FSCN1 (Fascin) in Homo sapiens [Q16658] (entries 1 to 275 of 1375)

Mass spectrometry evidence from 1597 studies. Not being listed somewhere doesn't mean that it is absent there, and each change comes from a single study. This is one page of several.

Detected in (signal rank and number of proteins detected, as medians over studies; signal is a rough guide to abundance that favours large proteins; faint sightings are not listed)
- cortical plate | no. 5 of 2600 (1 study)
- mature monocyte-derived dendritic cells | no. 10 of 3800 (1 study)
- monocyte-derived mature dendritic cells (Homo sapiens with Human alphaherpesvirus 2) | no. 12 of 3900 (1 study)
- monocyte-derived mature dendritic cells (Homo sapiens with Human alphaherpesvirus 1) | no. 13 of 3900 (1 study)
- monocyte-derived mature dendritic cells | no. 13 of 3900 (1 study)
- mature monocyte-derived dendritic cells (Homo sapiens with human herpesvirus 2) | no. 13 of 3800 (1 study)
- ventricular zone | no. 12 of 2600 (1 study)
- hESC-derived organoids | no. 20 of 7200 (1 study)
- mature monocyte-derived dendritic cells (Homo sapiens with human herpesvirus 1) | no. 15 of 3800 (1 study)
- limbal epithelial stem cells | no. 16 of 4100 (1 study)
- LGG275 astrocytoma cells | no. 20 of 5300 (1 study)
- induced neurons | no. 32 of 5900 (5 studies, 17 to 100)
- NLF cells | no. 26 of 3600 (1 study)
- 1321N1 cells | no. 55 of 11000 (1 study)
- medulloblastoma tumor | no. 49 of 8300 (1 study)
- patient-derived glioblastoma cells | no. 40 of 4100 (1 study)
- differentiated SH-SY5Y cells | no. 23 of 1300 (1 study)
- A431/CCKBR cells | no. 39 of 3500 (1 study)
- lentoid bodies | no. 62 of 8700 (1 study)
- SH-SY5Y cells | no. 56 of 7100 (16 studies, middle half 36 to 82)
- MUTZ-3 cells | no. 47 of 4200 (1 study)
- medulloblastoma | no. 65 of 7700 (2 studies, 43 to 87)
- 143B cells | no. 50 of 4500 (1 study)
- SCC61 cells | no. 43 of 3300 (1 study)
- ME-1 cells | no. 57 of 5800 (1 study)
- choroid plexus organoids | no. 62 of 6300 (1 study)
- KCNR cells | no. 75 of 8700 (1 study)
- MAST109 cells | no. 77 of 8700 (1 study)
- SCC13 cells | no. 55 of 4400 (1 study)
- iPSC-derived neural cells | no. 78 of 8300 (1 study)
- pluripotent stem cell-derived neurons | no. 55 of 4100 (1 study)
- GSC456 glioblastoma stem cells | no. 74 of 7000 (1 study)
- HFFF-TERT fibroblasts (Homo sapiens with human cytomegalovirus) | no. 69 of 5800 (1 study)
- LOUCY cells | no. 55 of 3600 (1 study)
- ACH-3P cells | no. 47 of 2600 (1 study)
- Mast97 cells | no. 87 of 8700 (1 study)
- midbrain organoids | no. 64 of 4400 (2 studies, 54 to 73)
- BxPC-3 cells | no. 52 of 2800 (4 studies, 45 to 81)
- perirhinal cortex | no. 68 of 4900 (1 study)
- SET-2 cells | no. 75 of 5900 (1 study)
- iPSC-derived astrocytes (Homo sapiens with JC polyomavirus) | no. 85 of 7600 (1 study)
- N/TERT keratinocytes | no. 67 of 4700 (1 study)
- SQ20B cells | no. 56 of 3200 (1 study)
- embryoid bodies | no. 85 of 7200 (1 study)
- iPSC-derived myoblasts | no. 77 of 5700 (1 study)
- bronchial epithelial cells (Homo sapiens with Severe acute respiratory syndrome coronavirus 2) | no. 75 of 5400 (1 study)
- ACHN cells | no. 60 of 3400 (1 study)
- bronchial epithelial cells (Homo sapiens with Severe acute respiratory syndrome-related coronavirus) | no. 76 of 5400 (1 study)
- dental pulp stem cells | no. 69 of 4400 (1 study)
- TEX cells | no. 86 of 6800 (1 study)
- IMR-32 cells | no. 59 of 3200 (1 study)
- iPSC-derived neuronal cells | no. 92 of 7600 (1 study)
- CA1 region of hippocampus | no. 78 of 5300 (1 study)
- KBM-7 cells | no. 93 of 7500 (1 study)
- iPSC-derived midbrain progenitor cells | no. 88 of 6700 (1 study)
- iPSC-derived macrophages | no. 73 of 4500 (4 studies, 53 to 1000)
- iPSC-derived midbrain dopaminergic neurons | no. 90 of 6800 (2 studies, 76 to 100)
- cerebral organoids | no. 80 of 5400 (9 studies, middle half 77 to 120)
- mesangial cells | no. 91 of 6800 (1 study)
- neural stem cells | no. 100 of 8400 (2 studies, 50 to 150)
- WM-266-4 cells | no. 55 of 2500 (1 study)
- SCaBER cells | no. 82 of 5400 (1 study)
- SK-N-BE(2) cells | no. 90 of 6600 (2 studies, 73 to 110)
- frontal lobe | no. 61 of 3000 (1 study)
- neural stem cell spheroids | no. 58 of 2600 (1 study)
- 2102Ep cells | no. 65 of 3200 (1 study)
- NT2-D1 cells | no. 80 of 4800 (1 study)
- NBL-S cells | no. 72 of 3900 (1 study)
- glioma stem cells | no. 97 of 7000 (3 studies, 28 to 310)
- SK-N-SH cells (Homo sapiens with West Nile virus) | no. 66 of 3200 (1 study)
- cardiac endothelial cells | no. 110 of 8400 (1 study)
- SK-N-SH cells | no. 68 of 3300 (1 study)
- KG-1 cells | no. 92 of 6000 (1 study)
- SK-N-SH cells (Homo sapiens with Japanese encephalitis virus) | no. 67 of 3200 (1 study)
- HBEC3-KT cells | no. 81 of 4600 (1 study)
- brain organoids (Homo sapiens with Oropouche virus) | no. 87 of 5200 (1 study)
- cortical neurons | no. 56 of 2200 (1 study)
- BJ-5ta cells | no. 98 of 6400 (1 study)
- LM3 cells | no. 89 of 5300 (1 study)
- differentiated neural progenitor cells | no. 95 of 5900 (1 study)
- telencephalic organoids | no. 97 of 5900 (1 study)
- keratinocytes | no. 81 of 4100 (6 studies, 36 to 260)
- trophectoderm-like cells | no. 120 of 8600 (1 study)
- epithelial cells | no. 68 of 2900 (1 study)
- striatum | no. 37 of 840 (1 study)
- RD cells | no. 110 of 7700 (2 studies, 98 to 130)
- iPSC-derived cardiac cells | no. 110 of 6800 (1 study)
- dermal lymphatic endothelial cells | no. 89 of 4600 (1 study)
- Hs 766T cells | no. 64 of 2400 (2 studies, 53 to 75)
- PC-3 and PC-3M cells | no. 67 of 2600 (1 study)
- HSB-2 cells | no. 77 of 3300 (1 study)
- iPSC-derived podocytes | no. 78 of 3400 (1 study)
- IMR-90 cells | no. 120 of 7500 (1 study)
- urothelial cells | no. 120 of 7500 (1 study)
- HPDE cells | no. 68 of 2500 (1 study)
- HFFF-TERT fibroblasts | no. 110 of 6900 (2 studies, 93 to 130)
- Kasumi-1 cells | no. 91 of 4500 (3 studies, 90 to 280)
- urothelial cells (Homo sapiens with BK polyomavirus) | no. 120 of 7500 (1 study)
- entorhinal cortex | no. 95 of 4800 (1 study)
- SK-N-BE(2) cells (Homo sapiens with Human alphaherpesvirus 3) | no. 100 of 5600 (1 study)
- OCI-AML5 cells | no. 110 of 5900 (1 study)
- KG-1a cells | no. 110 of 6000 (1 study)
- cortical organoids | no. 99 of 4800 (5 studies, 27 to 230)
- subplate | no. 41 of 830 (1 study)
- HFFF-TERT fibroblasts (Homo sapiens with Vaccinia virus) | no. 120 of 6900 (2 studies, 100 to 140)
- Caki-2 cells | no. 66 of 2100 (2 studies, 56 to 76)
- pluripotent stem cells | no. 110 of 5600 (1 study)
- iPSC-derived dopaminergic neurons | no. 140 of 8800 (1 study)
- MO3.13 cells | no. 60 of 1700 (4 studies, 31 to 92)
- lateral ganglionic eminence | no. 41 of 770 (1 study)
- endothelial cells | no. 97 of 4300 (1 study)
- NCI-H1650 cells | no. 86 of 3300 (1 study)
- brain microvascular endothelial cells | no. 100 of 4900 (5 studies, 86 to 200)
- liver endothelial cells | no. 140 of 8400 (1 study)
- OKF6/TERT1 cells | no. 96 of 4100 (1 study)
- NCI-H838 cells | no. 84 of 3100 (1 study)
- PC-3 cells | no. 120 of 6400 (9 studies, middle half 64 to 250)
- cerebellar white matter | no. 45 of 890 (1 study)
- A673 cells | no. 120 of 5900 (2 studies, 97 to 140)
- iPSC-derived neurons | no. 130 of 6800 (6 studies, 27 to 320)
- brainstem organoids | no. 85 of 3000 (1 study)
- AsPC-1 cells | no. 98 of 4000 (3 studies, 81 to 150)
- hippocampal graft (Homo sapiens with Mus musculus) | no. 140 of 7600 (1 study)
- NB1 cells | no. 140 of 8300 (2 studies, 120 to 170)
- RCC4 cells | no. 120 of 6300 (1 study)
- HEK293A cells | no. 100 of 4400 (1 study)
- blood outgrowth endothelial cells | no. 140 of 8300 (1 study)
- microglia | no. 140 of 7200 (1 study)
- SK-N-SH cells (Homo sapiens with Severe acute respiratory syndrome coronavirus 2) | no. 110 of 4600 (1 study)
- iPSC-derived cortical neurons | no. 120 of 5500 (2 studies, 53 to 180)
- K562 cells | no. 120 of 5900 (24 studies, middle half 83 to 240)
- fibroblasts (Homo sapiens with Murine respirovirus) | no. 140 of 7300 (1 study)
- granulosa cells | no. 100 of 4000 (4 studies, 45 to 110)
- VM-Cub-1 cells | no. 80 of 2400 (1 study)
- H292 cells | no. 67 of 1700 (1 study)
- dorsal subventricular zone | no. 47 of 770 (1 study)
- aortic endothelial cells | no. 130 of 6100 (2 studies, 82 to 180)
- cerebral cortex | no. 120 of 4600 (6 studies, 50 to 200)
- placenta barrier model | no. 140 of 7000 (1 study)
- BeWo b30 cells | no. 110 of 4000 (1 study)
- T2 cells | no. 120 of 4700 (1 study)
- MD55A3 cells | no. 150 of 7700 (1 study)
- neural progenitor cells | no. 130 of 5700 (5 studies, 110 to 270)
- endothelial colony forming cells | no. 160 of 8300 (1 study)
- THP-1 cells (Homo sapiens with Mycobacterium marinum) | no. 97 of 3100 (1 study)
- lung endothelial cells | no. 160 of 8500 (1 study)
- neuroepithelial stem cells | no. 100 of 3200 (1 study)
- luminal progenitor cells | no. 140 of 5800 (1 study)
- UT-7 cells | no. 140 of 5900 (1 study)
- tumor interstitial fluid | no. 66 of 1400 (2 studies, 53 to 79)
- myoblasts | no. 92 of 2700 (2 studies, 69 to 120)
- cancer-associated fibroblasts | no. 150 of 6700 (2 studies, 140 to 150)
- SUM159PT cells | no. 130 of 5600 (6 studies, 51 to 470)
- RPTEC/TERT1 cells | no. 100 of 3300 (2 studies, 86 to 120)
- podocytes | no. 94 of 2700 (2 studies, 86 to 100)
- internal thoracic artery endothelial cells | no. 100 of 3000 (1 study)
- HFFF2 cells | no. 150 of 6700 (1 study)
- epidermis of skin equivalent | no. 110 of 3700 (1 study)
- RD cells (Homo sapiens with Enterovirus A71) | no. 94 of 2600 (1 study)
- RT-112 cells | no. 94 of 2600 (2 studies, 87 to 100)
- A-498 cells | no. 140 of 5300 (2 studies, 120 to 150)
- hTERT RPE-1 cells | no. 160 of 7100 (3 studies, 87 to 180)
- Hs68 cells | no. 64 of 1200 (1 study)
- skin fibroblasts | no. 120 of 3900 (10 studies, middle half 100 to 160)
- cultured breast cell line | no. 160 of 6900 (1 study)
- Ewing sarcoma xenograft tumors (Homo sapiens with Mus musculus) | no. 140 of 5600 (1 study)
- gingival fibroblasts (Homo sapiens with Human alphaherpesvirus 1) | no. 140 of 5200 (1 study)
- bone marrow stromal cells | no. 100 of 2800 (2 studies, 73 to 130)
- PANC-1 cells | no. 140 of 5300 (9 studies, middle half 120 to 190)
- SD-1 cells | no. 150 of 5700 (1 study)
- BPH1 cells | no. 77 of 1600 (1 study)
- brain endothelial cells | no. 180 of 8500 (1 study)
- 786-O cells | no. 79 of 1600 (3 studies, 26 to 120)
- NCI-H1975 cells | no. 150 of 5500 (2 studies, 79 to 210)
- mesenchymal stem cells | no. 140 of 4800 (4 studies, 85 to 850)
- teratoma | no. 120 of 3400 (1 study)
- OE33 cells | no. 140 of 4600 (2 studies, 92 to 180)
- premotor cortex | no. 120 of 3700 (1 study)
- SW1990 cells | no. 170 of 7000 (1 study)
- kidney endothelial cells | no. 190 of 8500 (1 study)
- fibroblasts (Homo sapiens with human cytomegalovirus) | no. 170 of 6600 (1 study)
- Ewing sarcoma cells | no. 180 of 7300 (1 study)
- HaCaT cells | no. 100 of 2300 (10 studies, middle half 56 to 210)
- meibomian gland carcinoma cells | no. 130 of 3800 (1 study)
- cartilage chondrocytes | no. 120 of 3100 (1 study)
- pancreatic ductal adenocarcinoma cells | no. 80 of 1400 (1 study)
- NCI-H2030 cells | no. 160 of 5600 (2 studies, 92 to 220)
- liver sinusoidal endothelial cells | no. 180 of 6800 (1 study)
- iPSC-derived microglia | no. 150 of 4800 (4 studies, 53 to 290)
- JSQ-3 cells | no. 120 of 3300 (1 study)
- spinal cord | no. 61 of 820 (1 study)
- fibroblasts | no. 160 of 5700 (6 studies, 110 to 730)
- olfactory neuroepithelial cells | no. 120 of 2900 (1 study)
- oral squamous cell carcinoma | no. 140 of 4600 (1 study)
- SiHa cells (Homo sapiens with Human papillomavirus type 16) | no. 140 of 3900 (1 study)
- LUHMES cells | no. 150 of 4700 (2 studies, 25 to 270)
- PSN1 cells | no. 210 of 8900 (1 study)
- T24 cells | no. 140 of 4400 (4 studies, 120 to 160)
- myoblasts (Homo sapiens with Zika virus) | no. 130 of 3300 (1 study)
- BE(2)-C cells | no. 160 of 5400 (2 studies, 95 to 230)
- dermal interstitial fluid | no. 80 of 1300 (1 study)
- WI-38 cells | no. 110 of 2500 (1 study)
- double-positive cells | no. 170 of 5800 (1 study)
- brain | no. 140 of 3800 (7 studies, 75 to 350)
- medial ganglionic eminence | no. 63 of 760 (1 study)
- RH36 cells | no. 150 of 4300 (1 study)
- OECM-1 cells | no. 190 of 6700 (1 study)
- head and neck squamous cell carcinoma tumor | no. 220 of 9200 (1 study)
- MRC-5 cells (Homo sapiens with Simian adenovirus Y25 with Severe acute respiratory syndrome coronavirus 2) | no. 180 of 5900 (1 study)
- Tig120 fibroblasts | no. 140 of 3500 (1 study)
- EA.hy926 cells | no. 210 of 7900 (2 studies, 200 to 220)
- cytotrophoblast progenitor cells | no. 130 of 2900 (1 study)
- HGEK-16 gingival keratinocytes | no. 130 of 3100 (1 study)
- H9 embryonic stem cells | no. 160 of 4600 (1 study)
- SK-N-BE(2)-C cells | no. 160 of 4700 (1 study)
- THP-1 macrophages (Homo sapiens with Vaccinia virus) | no. 200 of 7200 (1 study)
- iPSC-derived endothelial cells | no. 200 of 6700 (1 study)
- HGEK-16 gingival keratinocytes (Homo sapiens with Aggregatibacter aphrophilus) | no. 140 of 3300 (1 study)
- UPMM2 cells | no. 130 of 3000 (1 study)
- bronchial epithelial cells | no. 150 of 3700 (3 studies, 70 to 220)
- DKFZ-BT40 cells | no. 180 of 5600 (1 study)
- OVCAR-8 cells | no. 190 of 6000 (3 studies, 130 to 510)
- lung microvascular endothelial cells | no. 160 of 4600 (1 study)
- HCT116 cells | no. 170 of 5100 (34 studies, middle half 130 to 290)
- skeletal muscle organoids | no. 74 of 920 (1 study)
- HGEK-16 gingival keratinocytes (Homo sapiens with Aggregatibacter aphrophilus with Aggregatibacter actinomycetemcomitans) | no. 140 of 3300 (1 study)
- HUVEC | no. 190 of 6000 (7 studies, 62 to 300)
- bone marrow stromal stem cells | no. 150 of 3700 (1 study)
- amygdala | no. 100 of 1700 (1 study)
- induced pluripotent stem cells | no. 210 of 7000 (20 studies, middle half 140 to 270)
- dermal fibroblasts | no. 180 of 5300 (10 studies, middle half 98 to 370)
- neurons | no. 190 of 5800 (1 study)
- UPMD2 cells | no. 140 of 3200 (1 study)
- iPSC-derived astrocytes | no. 210 of 6800 (4 studies, 120 to 840)
- HCA2 fibroblasts | no. 110 of 2000 (1 study)
- KYSE-270 cells | no. 230 of 8300 (1 study)
- frontal cortex | no. 150 of 3500 (6 studies, 95 to 220)
- ECRF24 cells | no. 150 of 3300 (1 study)
- coronary artery endothelial cells | no. 160 of 3900 (4 studies, 100 to 220)
- HPNE cells | no. 180 of 4900 (1 study)
- HaCaT cells (Homo sapiens with Human alphaherpesvirus 1) | no. 200 of 5800 (1 study)
- HGEK-16 gingival keratinocytes (Homo sapiens with Aggregatibacter actinomycetemcomitans) | no. 150 of 3300 (1 study)
- THP-1 macrophages | no. 150 of 3200 (11 studies, middle half 120 to 200)
- ovarian clear cell carcinoma cells | no. 210 of 6100 (1 study)
- A375 cells | no. 200 of 5600 (16 studies, middle half 110 to 260)
- H4 cells | no. 190 of 5100 (1 study)
- LX-2 cells | no. 230 of 7300 (2 studies, 180 to 280)
- high-grade glioma | no. 160 of 3500 (2 studies, 100 to 220)
- substantia nigra | no. 150 of 3200 (4 studies, 93 to 370)
- WM239A cells | no. 230 of 7200 (1 study)
- dermal microvascular endothelial cells | no. 220 of 6700 (2 studies, 180 to 270)
- QH cells | no. 160 of 3500 (1 study)
- HFFF2 cells (Homo sapiens with Human betaherpesvirus 5) | no. 230 of 6800 (1 study)
- middle temporal gyrus | no. 160 of 3200 (1 study)
- Hep3B2.1-7 cells | no. 230 of 6600 (1 study)
- MKL-1 cells (Homo sapiens with Merkel cell polyomavirus) | no. 180 of 3900 (1 study)
- astrocytes | no. 180 of 4000 (3 studies, 140 to 240)
- oral squamous cell carcinoma tissue | no. 120 of 1700 (1 study)
- MCF10A cells | no. 170 of 3400 (11 studies, middle half 120 to 220)
- bone marrow mesenchymal stem cells | no. 180 of 4000 (3 studies, 120 to 410)
- myotubes | no. 140 of 2500 (3 studies, 64 to 430)
- CHP-212 cells | no. 130 of 1900 (1 study)
- EGI-1 cells | no. 220 of 5800 (1 study)
- U2OS cells | no. 200 of 4800 (20 studies, middle half 96 to 250)
- kidney tubular epithelial cells | no. 280 of 9200 (1 study)
- lymphoblastoid cells | no. 180 of 3600 (2 studies, 160 to 190)
- articular chondrocytes | no. 190 of 4000 (2 studies, 140 to 230)
- PANC-1 and stellate cell co-culture | no. 140 of 2200 (1 study)
- HFF-1 cells | no. 200 of 4700 (4 studies, 170 to 330)
- stem cell-derived cardiomyocyte aggregates | no. 190 of 4000 (1 study)
- pancreatic cancer cell lines | no. 180 of 3500 (1 study)
- H1792 cells | no. 160 of 2900 (1 study)
- A549 cells (Homo sapiens with Influenza B virus) | no. 220 of 5300 (1 study)
- sensorimotor cortex | no. 170 of 3200 (1 study)
- urothelial tumor cells | no. 180 of 3700 (1 study)